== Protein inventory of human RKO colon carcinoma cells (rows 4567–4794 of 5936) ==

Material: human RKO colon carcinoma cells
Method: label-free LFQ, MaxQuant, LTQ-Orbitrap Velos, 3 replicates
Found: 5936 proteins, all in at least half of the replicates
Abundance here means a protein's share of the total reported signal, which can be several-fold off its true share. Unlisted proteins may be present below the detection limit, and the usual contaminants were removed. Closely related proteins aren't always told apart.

MRTFB Myocardin-related transcription factor B — 13 ppm
CACTIN Splicing factor Cactin — 13 ppm
KIF16B Kinesin-like protein KIF16B — 13 ppm
CCNY Cyclin-Y — 13 ppm
ZC3H14 Zinc finger CCCH domain-containing protein 14 — 13 ppm
MPP1 55 kDa erythrocyte membrane protein — 13 ppm
SGSH N-sulphoglucosamine sulphohydrolase — 13 ppm
CASP2 Caspase-2 — 13 ppm
TMEM87B Transmembrane protein 87B — 13 ppm, seen in 2 of 3
SH3BP4 SH3 domain-binding protein 4 — 13 ppm
ZMYM4 Zinc finger MYM-type protein 4 — 13 ppm
POGLUT3 Protein O-glucosyltransferase 3 — 13 ppm
DPAGT1 UDP-N-acetylglucosamine--dolichyl-phosphate N-acetylglucosaminephosphotransferase — 13 ppm, seen in 2 of 3
INTS5 Integrator complex subunit 5 — 13 ppm
PTP4A1 Protein tyrosine phosphatase type IVA 1 — 13 ppm, seen in 2 of 3
CHD9 Chromodomain-helicase-DNA-binding protein 9 — 13 ppm, seen in 2 of 3
AURKB Aurora kinase B — 13 ppm
KCTD5 BTB/POZ domain-containing protein KCTD5 — 13 ppm
RTN4IP1 NAD(P)H oxidoreductase RTN4IP1, mitochondrial — 13 ppm
METTL14 N(6)-adenosine-methyltransferase non-catalytic subunit METTL14 — 13 ppm
ALAD Delta-aminolevulinic acid dehydratase — 13 ppm
FHIT Bis(5'-adenosyl)-triphosphatase — 13 ppm
TRIT1 tRNA dimethylallyltransferase — 13 ppm
KMT2A Histone-lysine N-methyltransferase 2A — 13 ppm
LRRC20 Leucine-rich repeat-containing protein 20 — 13 ppm
C15orf40 UPF0235 protein C15orf40 — 13 ppm
RNF220 E3 ubiquitin-protein ligase RNF220 — 13 ppm, seen in 2 of 3
AGRN Agrin — 13 ppm, seen in 2 of 3
ABCB8 Mitochondrial potassium channel ATP-binding subunit — 12 ppm
HS1BP3 HCLS1-binding protein 3 — 12 ppm
STK11IP Serine/threonine-protein kinase 11-interacting protein — 12 ppm
ALKBH1 Nucleic acid dioxygenase ALKBH1 — 12 ppm, seen in 2 of 3
WWP2 NEDD4-like E3 ubiquitin-protein ligase WWP2 — 12 ppm, seen in 2 of 3
SUDS3 Sin3 histone deacetylase corepressor complex component SDS3 — 12 ppm
SAMD9 Sterile alpha motif domain-containing protein 9 — 12 ppm
KMT2D Histone-lysine N-methyltransferase 2D — 12 ppm, seen in 2 of 3
PLEKHF2 Pleckstrin homology domain-containing family F member 2 — 12 ppm
PRKD1 Serine/threonine-protein kinase D1 — 12 ppm
MED15 Mediator of RNA polymerase II transcription subunit 15 — 12 ppm
QRSL1 Glutamyl-tRNA(Gln) amidotransferase subunit A, mitochondrial — 12 ppm
ILRUN Protein ILRUN — 12 ppm, seen in 2 of 3
KLHL18 Kelch-like protein 18 — 12 ppm, seen in 2 of 3
KIF22 Kinesin-like protein KIF22 — 12 ppm
LRP1 Prolow-density lipoprotein receptor-related protein 1 — 12 ppm
NACC1 Nucleus accumbens-associated protein 1 — 12 ppm
EXOSC4 Exosome complex component RRP41 — 12 ppm
TYW5 tRNA wybutosine-synthesizing protein 5 — 12 ppm, seen in 2 of 3
HDAC3 Histone deacetylase 3 — 12 ppm
BIRC5 Baculoviral IAP repeat-containing protein 5 — 12 ppm
UBE2A Ubiquitin-conjugating enzyme E2 A — 12 ppm
SYNE3 Nesprin-3 — 12 ppm
CHMP6 Charged multivesicular body protein 6 — 12 ppm
URGCP Up-regulator of cell proliferation — 12 ppm
CKS2 Cyclin-dependent kinases regulatory subunit 2 — 12 ppm, seen in 2 of 3
MTM1 Myotubularin — 12 ppm, seen in 2 of 3
PPP6R2 Serine/threonine-protein phosphatase 6 regulatory subunit 2 — 12 ppm
ARFRP1 ADP-ribosylation factor-related protein 1 — 12 ppm
RGPD5/RGPD8 RANBP2-like and GRIP domain-containing protein 5/6 — 12 ppm, seen in 2 of 3
NGRN Neugrin — 12 ppm
SMC6 Structural maintenance of chromosomes protein 6 — 12 ppm
C1orf52 UPF0690 protein C1orf52 — 12 ppm
MROH1 Maestro heat-like repeat-containing protein family member 1 — 12 ppm
HIRIP3 HIRA-interacting protein 3 — 12 ppm
CRYBG3 Very large A-kinase anchor protein — 12 ppm
PRKAB2 5'-AMP-activated protein kinase subunit beta-2 — 12 ppm
ZNF346 Zinc finger protein 346 — 12 ppm
EXOC6 Exocyst complex component 6 — 12 ppm
EPC1 Enhancer of polycomb homolog 1 — 12 ppm, seen in 2 of 3
SNX7 Sorting nexin-7 — 12 ppm
ITGA2 Integrin alpha-2 — 12 ppm
UEVLD Ubiquitin-conjugating enzyme E2 variant 3 — 12 ppm
DIP2B Disco-interacting protein 2 homolog B — 12 ppm
MED8 Mediator of RNA polymerase II transcription subunit 8 — 12 ppm
GRN Progranulin — 12 ppm
SORBS1 Sorbin and SH3 domain-containing protein 1 — 12 ppm
HDDC3 Guanosine-3',5'-bis(diphosphate) 3'-pyrophosphohydrolase MESH1 — 12 ppm
MED20 Mediator of RNA polymerase II transcription subunit 20 — 12 ppm, seen in 2 of 3
WASF1 Actin-binding protein WASF1 — 12 ppm, seen in 2 of 3
BTN1A1 Butyrophilin subfamily 1 member A1 — 12 ppm, seen in 2 of 3
EHMT2 Histone-lysine N-methyltransferase EHMT2 — 12 ppm
CENPK Centromere protein K — 12 ppm
ACTR6 Actin-related protein 6 — 12 ppm
RHPN2 Rhophilin-2 — 12 ppm
TTC9C Tetratricopeptide repeat protein 9C — 12 ppm
ARAP3 Arf-GAP with Rho-GAP domain, ANK repeat and PH domain-containing protein 3 — 12 ppm, seen in 2 of 3
PTP4A2 Protein tyrosine phosphatase type IVA 2 — 12 ppm
COX15 Heme A synthase COX15 — 12 ppm
RAF1 RAF proto-oncogene serine/threonine-protein kinase — 12 ppm
COA6 Cytochrome c oxidase assembly factor 6 homolog — 12 ppm, seen in 2 of 3
PUS10 tRNA pseudouridine synthase Pus10 — 12 ppm
SLC25A20 Mitochondrial carnitine/acylcarnitine carrier protein — 12 ppm
TMEM263 Transmembrane protein 263 — 12 ppm
KDM2A Lysine-specific demethylase 2A — 12 ppm
CYBC1 Cytochrome b-245 chaperone 1 — 12 ppm, seen in 2 of 3
ZMYM2 Zinc finger MYM-type protein 2 — 11 ppm
SAMD4A Protein Smaug homolog 1 — 11 ppm, seen in 2 of 3
FUCA1 Tissue alpha-L-fucosidase — 11 ppm
TFAP4 Transcription factor AP-4 — 11 ppm
TMEM165 Putative divalent cation/proton antiporter TMEM165 — 11 ppm, seen in 2 of 3
ZBTB40 Zinc finger and BTB domain-containing protein 40 — 11 ppm
COQ9 Ubiquinone biosynthesis protein COQ9, mitochondrial — 11 ppm
PIGG GPI ethanolamine phosphate transferase 2, catalytic subunit — 11 ppm
PAN2 PAN2-PAN3 deadenylation complex catalytic subunit PAN2 — 11 ppm
STX17 Syntaxin-17 — 11 ppm
GLE1 mRNA export factor GLE1 — 11 ppm
HYPK Huntingtin-interacting protein K — 11 ppm
TRAM2 Translocating chain-associated membrane protein 2 — 11 ppm
BLTP2 Bridge-like lipid transfer protein family member 2 — 11 ppm
NDUFB11 NADH dehydrogenase [ubiquinone] 1 beta subcomplex subunit 11, mitochondrial — 11 ppm
TMEM209 Transmembrane protein 209 — 11 ppm
FSAF1 40S small subunit processome assembly factor 1 — 11 ppm
SETDB1 Histone-lysine N-methyltransferase SETDB1 — 11 ppm
STEAP2 Metalloreductase STEAP2 — 11 ppm
SYNJ2BP Synaptojanin-2-binding protein — 11 ppm
SLC27A1 Long-chain fatty acid transport protein 1 — 11 ppm
PSME3IP1 PSME3-interacting protein — 11 ppm
FRMD6 FERM domain-containing protein 6 — 11 ppm
STARD10 START domain-containing protein 10 — 11 ppm
SLC30A9 Proton-coupled zinc antiporter SLC30A9, mitochondrial — 11 ppm
UBR3 E3 ubiquitin-protein ligase UBR3 — 11 ppm
RAB3D Ras-related protein Rab-3D — 11 ppm, seen in 2 of 3
PDLIM2 PDZ and LIM domain protein 2 — 11 ppm
RETREG3 Reticulophagy regulator 3 — 11 ppm
DHX35 Probable ATP-dependent RNA helicase DHX35 — 11 ppm
MYSM1 Deubiquitinase MYSM1 — 11 ppm
FASTKD1/GTPBP3 FAST kinase domain-containing protein 1, mitochondrial — 11 ppm
YEATS2 YEATS domain-containing protein 2 — 11 ppm
MZT2B/MZT2A Mitotic-spindle organizing protein 2B — 11 ppm, seen in 2 of 3
GMEB2 Glucocorticoid modulatory element-binding protein 2 — 11 ppm
WWC2 Protein WWC2 — 11 ppm
DUS1L tRNA-dihydrouridine(16/17) synthase [NAD(P)(+)]-like — 11 ppm
TMEM201 Transmembrane protein 201 — 11 ppm
ALKBH3 Alpha-ketoglutarate-dependent dioxygenase alkB homolog 3 — 11 ppm
MAN1B1 Endoplasmic reticulum mannosyl-oligosaccharide 1,2-alpha-mannosidase — 11 ppm
GCA Grancalcin — 11 ppm
LGALS8 Galectin-8 — 11 ppm
HELZ2 3'-5' exoribonuclease HELZ2 — 11 ppm
DPP8 Dipeptidyl peptidase 8 — 11 ppm, seen in 2 of 3
DNAJC21 DnaJ homolog subfamily C member 21 — 11 ppm
CRTAP Cartilage-associated protein — 11 ppm
TOPBP1 DNA topoisomerase 2-binding protein 1 — 11 ppm
BAP1 Ubiquitin carboxyl-terminal hydrolase BAP1 — 11 ppm, seen in 2 of 3
SPATS2L SPATS2-like protein — 11 ppm
FASTKD3 FAST kinase domain-containing protein 3, mitochondrial — 11 ppm, seen in 2 of 3
TMEM102 Transmembrane protein 102 — 11 ppm, seen in 2 of 3
POGLUT2 Protein O-glucosyltransferase 2 — 11 ppm
ZC3H3 Zinc finger CCCH domain-containing protein 3 — 11 ppm
MTMR10 Myotubularin-related protein 10 — 11 ppm, seen in 2 of 3
CASTOR2 Cytosolic arginine sensor for mTORC1 subunit 2 — 11 ppm
ATP9A Probable phospholipid-transporting ATPase IIA — 11 ppm
MADD MAP kinase-activating death domain protein — 11 ppm
NME6 Nucleoside diphosphate kinase 6 — 11 ppm, seen in 2 of 3
CNOT11 CCR4-NOT transcription complex subunit 11 — 11 ppm
HECA Headcase protein homolog — 11 ppm, seen in 2 of 3
CAMSAP2 Calmodulin-regulated spectrin-associated protein 2 — 11 ppm
FNDC3B Fibronectin type III domain-containing protein 3B — 11 ppm
GSTZ1 Maleylacetoacetate isomerase — 11 ppm
TP53BP2 Apoptosis-stimulating of p53 protein 2 — 11 ppm
CAPRIN2 Caprin-2 — 11 ppm, seen in 2 of 3
EHBP1 EH domain-binding protein 1 — 11 ppm
NDE1 Nuclear distribution protein nudE homolog 1 — 11 ppm
ZNF609 Zinc finger protein 609 — 11 ppm
MEN1 Menin — 11 ppm
AP5B1 AP-5 complex subunit beta-1 — 11 ppm, seen in 2 of 3
GOLM2 Protein GOLM2 — 11 ppm
CHCHD2/CHCHD2P9 Coiled-coil-helix-coiled-coil-helix domain-containing protein 2 — 11 ppm, seen in 2 of 3
TATDN3 Deoxyribonuclease TATDN3 — 11 ppm, seen in 2 of 3
PQBP1 Polyglutamine-binding protein 1 — 11 ppm, seen in 2 of 3
RP2 Protein XRP2 — 11 ppm
PGK2 Phosphoglycerate kinase 2 — 11 ppm, seen in 2 of 3
SRGAP2 SLIT-ROBO Rho GTPase-activating protein 2 — 11 ppm
FPGT Fucose-1-phosphate guanylyltransferase — 11 ppm
MBOAT2 Membrane-bound glycerophospholipid O-acyltransferase 2 — 11 ppm
C17orf75 Protein Njmu-R1 — 11 ppm
NUBPL Iron-sulfur cluster transfer protein NUBPL — 11 ppm
SLC25A16 Solute carrier family 25 member 16 — 11 ppm
CEP44 Centrosomal protein of 44 kDa — 11 ppm, seen in 2 of 3
MALSU1 Mitochondrial assembly of ribosomal large subunit protein 1 — 11 ppm
RAD17 Cell cycle checkpoint protein RAD17 — 11 ppm
RNF14 E3 ubiquitin-protein ligase RNF14 — 10 ppm
RSBN1 Lysine-specific demethylase 9 — 10 ppm
NME3 Nucleoside diphosphate kinase 3 — 10 ppm, seen in 2 of 3
LRCH4 Leucine-rich repeat and calponin homology domain-containing protein 4 — 10 ppm
RAB23 Ras-related protein Rab-23 — 10 ppm
MRPL43 Large ribosomal subunit protein mL43 — 10 ppm
USP25 Ubiquitin carboxyl-terminal hydrolase 25 — 10 ppm, seen in 2 of 3
OXNAD1 Oxidoreductase NAD-binding domain-containing protein 1 — 10 ppm
MT-ND4 NADH-ubiquinone oxidoreductase chain 4 — 10 ppm, seen in 2 of 3
SRGAP1 SLIT-ROBO Rho GTPase-activating protein 1 — 10 ppm
TMTC3 Protein O-mannosyl-transferase TMTC3 — 10 ppm
WASHC1/WASH3P WASH complex subunit 1 — 10 ppm
TBC1D10A TBC1 domain family member 10A — 10 ppm
NR2F2 COUP transcription factor 2 — 10 ppm, seen in 2 of 3
ZNF121 Zinc finger protein 121 — 10 ppm
SLX9 Ribosome biogenesis protein SLX9 homolog — 10 ppm
CEMIP2 Cell surface hyaluronidase CEMIP2 — 10 ppm
ALKBH4 Alpha-ketoglutarate-dependent dioxygenase alkB homolog 4 — 10 ppm
NFYC Nuclear transcription factor Y subunit gamma — 10 ppm, seen in 2 of 3
OFD1 Centriole and centriolar satellite protein OFD1 — 10 ppm, seen in 2 of 3
PHAF1 Phagosome assembly factor 1 — 10 ppm
KDM4A Lysine-specific demethylase 4A — 10 ppm
ATP6V1F V-type proton ATPase subunit F — 10 ppm, seen in 2 of 3
WDR47 WD repeat-containing protein 47 — 10 ppm
RPS6KA5 Ribosomal protein S6 kinase alpha-5 — 10 ppm
RTN1 Reticulon-1 — 10 ppm
SUPT7L STAGA complex 65 subunit gamma — 10 ppm, seen in 2 of 3
RINT1 RAD50-interacting protein 1 — 10 ppm
RASAL2 Ras GTPase-activating protein nGAP — 10 ppm
PPP2R3A Serine/threonine-protein phosphatase 2A regulatory subunit B'' subunit alpha — 10 ppm, seen in 2 of 3
HS2ST1 Heparan sulfate 2-O-sulfotransferase 1 — 10 ppm
NDUFA4L2 NADH dehydrogenase [ubiquinone] 1 alpha subcomplex subunit 4-like 2 — 10 ppm, seen in 2 of 3
LZIC Protein LZIC — 10 ppm
IFT172 Intraflagellar transport protein 172 homolog — 10 ppm
ENDOD1 Endonuclease domain-containing 1 protein — 10 ppm
PTDSS2 Phosphatidylserine synthase 2 — 10 ppm
PHC3 Polyhomeotic-like protein 3 — 10 ppm, seen in 2 of 3
RABGAP1L Rab GTPase-activating protein 1-like — 10 ppm
TNS1 Tensin-1 — 10 ppm, seen in 2 of 3
PATJ InaD-like protein — 10 ppm
PPP2R5B Serine/threonine-protein phosphatase 2A 56 kDa regulatory subunit beta isoform — 10 ppm, seen in 2 of 3
VAMP3 Vesicle-associated membrane protein 3 — 10 ppm, seen in 2 of 3
CDK5RAP2 CDK5 regulatory subunit-associated protein 2 — 10 ppm
RSBN1L Lysine-specific demethylase RSBN1L — 10 ppm
DUSP23 Dual specificity protein phosphatase 23 — 10 ppm
ALS2 Alsin — 10 ppm
RABEP2 Rab GTPase-binding effector protein 2 — 10 ppm
DCAF16 DDB1- and CUL4-associated factor 16 — 10 ppm
ITM2B Integral membrane protein 2B — 10 ppm, seen in 2 of 3